# Homo sapiens CYTL1 (Cytokine-like protein 1) [Q9NRR1]

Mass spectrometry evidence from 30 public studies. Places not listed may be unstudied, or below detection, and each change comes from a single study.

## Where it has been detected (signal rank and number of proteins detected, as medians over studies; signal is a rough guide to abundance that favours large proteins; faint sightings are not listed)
NP/inner annulus fibrosus	#95 of 990 (1 study)
inner annulus fibrosus	#120 of 970 (1 study)
outer annulus fibrosus	#160 of 1500 (1 study)
nucleus pulposus	#120 of 830 (1 study)
NB4 cells	#550 of 6000 (1 study)
intervertebral disc	#440 of 1400 (1 study)
amniotic fluid	#520 of 1800 (1 study)
articular chondrocytes	#1100 of 7200 (1 study)
vitreous humor	#320 of 560 (1 study)
aqueous humor	#440 of 900 (4 studies, 400 to 780)
cartilage	#390 of 620 (1 study)
cerebrospinal fluid	#560 of 1100 (8 studies, middle half 540 to 600)
cartilage chondrocytes	#1500 of 3100 (1 study)
carotid atherosclerotic plaque	#2600 of 4400 (1 study)
TEX cells	#3700 of 6800 (1 study)
ME-1 cells	#3800 of 5800 (1 study)
HEL cells	#3800 of 5500 (1 study)
LP-1 cells	#5500 of 8100 (1 study)

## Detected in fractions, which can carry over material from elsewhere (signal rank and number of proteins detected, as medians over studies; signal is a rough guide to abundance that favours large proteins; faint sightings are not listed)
articular cartilage explants, culture medium	#32 of 460 (1 study)
stem cells from human exfoliated deciduous teeth, culture medium	#280 of 2100 (1 study)
bone marrow mesenchymal stromal cells, culture medium	#320 of 1900 (1 study)
dental pulp stem cells, culture medium	#640 of 2300 (1 study)

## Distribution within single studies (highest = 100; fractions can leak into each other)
NB4 cells 100, ME-1 cells 5
NALL-1 cells 100, KARPAS-45 cells 20, COG-LL-355h cells 19, ALL-PO cells 13, down to COG-LL-402h cells 4

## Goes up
TGFb1 (20 ng/ml, 5 h) vs untreated, both with control siRNA [conditioned medium of immortalized Duchenne muscular dystrophy human myotubes]: 2.9x (n=3)
CKD stage 5 vs healthy controls [urine of adult people]: 14x (n=6)
CKD stage 5 vs CKD stage 1 [urine of adult people]: quantified only in CKD stage 5 (n=9)

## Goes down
about 31-33 weeks vs about 26 weeks of gestation [albumin-depleted amniotic fluid from pregnant women]: 2x (n=7)

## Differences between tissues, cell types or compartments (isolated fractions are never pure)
extracellular vesicles vs input CSF [Homo sapiens cerebrospinal fluid]: quantified only in input CSF (n=2, technical repeats)